**RNF144B (E3 ubiquitin-protein ligase RNF144B) in Homo sapiens**

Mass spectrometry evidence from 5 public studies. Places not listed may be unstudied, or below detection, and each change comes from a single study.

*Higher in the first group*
  1% O2 vs 20% O2 for 7 days, in primary human coronary artery endothelial cells cultured for 7 days: quantified only in 1% O2 (n=5)
  LPS (6 h) vs unstimulated, in human iPSC-derived macrophages (KOLF2 line) differentiated in culture: 3.3× (n=3)
  EZH2 inhibitor vs DMSO, in human OCI-Ly18 diffuse large B cell lymphoma cells: 1.5× (n=4)
  EZH2 inhibitor vs DMSO, in human OCI-Ly7 diffuse large B cell lymphoma cells: 1.7× (n=4)
  DOT1L inhibitor vs DMSO, in human OCI-Ly8 diffuse large B cell lymphoma cells: 1.5× (n=4)
  EZH2 inhibitor vs DMSO, in human OCI-Ly8 diffuse large B cell lymphoma cells: 1.6× (n=4)
  DOT1L inhibitor plus EZH2 inhibitor vs DMSO, in human OCI-Ly8 diffuse large B cell lymphoma cells: 2× (n=4)
  DOT1L inhibitor plus EZH2 inhibitor vs DMSO, in human SU-DHL-6 diffuse large B cell lymphoma cells: 1.7× (n=4)

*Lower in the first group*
  erdafitinib-resistant vs parental, in human JMSU1 bladder cancer cells: 2.8× (n=3)

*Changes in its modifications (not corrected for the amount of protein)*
  S169 phosphorylation (Q7Z419): additional 10% serum (10 min) vs untreated, in human SU-DHL-4 cells: 4.7× higher (n=4)